## Polar metabolites in human MDA-MB-231 breast cancer cells treated with the FASN inhibitor GSK2194069 (negative-ion targeted LC-MS)

MDA-MB-231 triple-negative breast cancer cells were exposed to 1 µM GSK2194069 for 24 h in RPMI-1640 with dialyzed serum. GSK2194069 inhibits fatty acid synthase (FASN), the enzyme that builds long-chain fatty acids from acetyl-CoA and malonyl-CoA. Metabolites were extracted with cold 80% methanol and measured by targeted HILIC-MS/MS in negative ion mode.

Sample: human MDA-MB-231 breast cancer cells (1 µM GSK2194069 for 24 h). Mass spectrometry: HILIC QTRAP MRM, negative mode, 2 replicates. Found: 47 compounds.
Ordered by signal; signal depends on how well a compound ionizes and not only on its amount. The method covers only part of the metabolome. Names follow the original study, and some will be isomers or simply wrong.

Glutamic acid; Taurine; Malic acid; Citric acid: detected in 1 of 2; Arginine; 2-Oxoglutaric acid; NAD+; Aspartic acid; Glucose; Mannose; Citraconic acid; Asparagine; myo-Inositol; Palmitic acid; Pyroglutamic acid; Fumaric acid; Lactic acid; Sorbitol; NADH; Phenylalanine; Glucose 6-phosphate.
Acetyl-CoA; Xanthosine; Xanthine; Coenzyme A; GSSG; Malonyl-CoA; FAD; Fructose 1,6-bisphosphate; Cystine; Pyruvic acid; Palmitoleic acid; Uridine; NADPH; Myristic acid; Stearic acid; Uric acid; Ascorbic acid; O-Phosphoserine; Phosphoserine; Folic acid; Citrulline.
Oxaloacetic acid; Propionyl-CoA; Octanoyl-CoA; Formyl-CoA; Myristoyl-CoA.

Glutamate and taurine share the top position, with malate and citrate next, which is typical of cultured cancer cells. Acetyl-CoA and coenzyme A are the most prominent CoA species, and malonyl-CoA is close behind. Instrument response varies by compound, so ranks across metabolites are only indicative.